# Macaca mulatta ATP2B4 – Calcium-transporting ATPase [F7HU61]

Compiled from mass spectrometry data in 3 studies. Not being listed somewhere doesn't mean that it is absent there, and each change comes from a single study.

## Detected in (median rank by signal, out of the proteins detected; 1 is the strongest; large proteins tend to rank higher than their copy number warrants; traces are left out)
hippocampus: rank 450 of 5800 (1 study)
frontal pole: rank 640 of 6000 (1 study)
hypothalamus: rank 650 of 6100 (1 study)
fallopian tube: rank 730 of 6400 (1 study)
adrenal gland: rank 850 of 7100 (1 study)
cecum: rank 820 of 6500 (1 study)
supramarginal gyrus: rank 800 of 6200 (1 study)
superior temporal gyrus: rank 840 of 6000 (1 study)
entorhinal cortex: rank 400 of 1300 (1 study)
aortic arch: rank 840 of 4800 (1 study)
uterus: rank 840 of 4800 (1 study)
seminal plasma: rank 500 of 1600 (1 study)
carotid artery: rank 860 of 4500 (1 study)
dorsolateral prefrontal cortex: rank 430 of 1100 (1 study)
femoral artery: rank 820 of 3500 (1 study)
ileocecum: rank 1100 of 5300 (1 study)
femoral vein: rank 950 of 3300 (1 study)
thyroid gland: rank 1300 of 5000 (1 study)
lung: rank 1400 of 6200 (1 study)
ovary: rank 1300 of 4400 (1 study)
stomach: rank 1700 of 6600 (1 study)
duodenum: rank 1800 of 5900 (1 study)
heart: rank 1500 of 3300 (1 study)
spleen: rank 2100 of 6400 (1 study)
pituitary gland: rank 2600 of 7200 (1 study)
skin of back: rank 2400 of 5300 (1 study)
facial skin: rank 2000 of 3400 (1 study)
thymus: rank 3100 of 6800 (1 study)
kidney: rank 3000 of 5900 (1 study)
pancreas: rank 3100 of 5300 (1 study)

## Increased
elderly (23-27 years) vs juvenile (3 years) — aortic arch of female rhesus macaques — 2.1-fold (n=4)